== PP_2146 (Helicase SNF2/RAD54 family) in Pseudomonas putida [Q88KZ3] ==

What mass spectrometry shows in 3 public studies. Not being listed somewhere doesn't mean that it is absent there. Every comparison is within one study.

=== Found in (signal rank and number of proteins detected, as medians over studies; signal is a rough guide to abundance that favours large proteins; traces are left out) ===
cultured cells  #2600 of 3700 (1 study)

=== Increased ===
CRISPRi PP_0368+PP_0751+PP_0812 vs control strain, in Pseudomonas putida KT2440 CRISPRi strains engineered for isoprenol production: 5.4-fold (n=3)
CRISPRi PP_0751+PP_0814+PP_4189 vs control strain, in Pseudomonas putida KT2440 CRISPRi strains engineered for isoprenol production: 4.2-fold (n=3)
CRISPRi PP_0813+PP_0814+PP_0815 vs control strain, in Pseudomonas putida KT2440 CRISPRi strains engineered for isoprenol production: 4.2-fold (n=3)

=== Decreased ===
48 h vs 8 h in deepwell plates, in Pseudomonas putida KT2440 engineered strain 2595: 2.4-fold (n=3)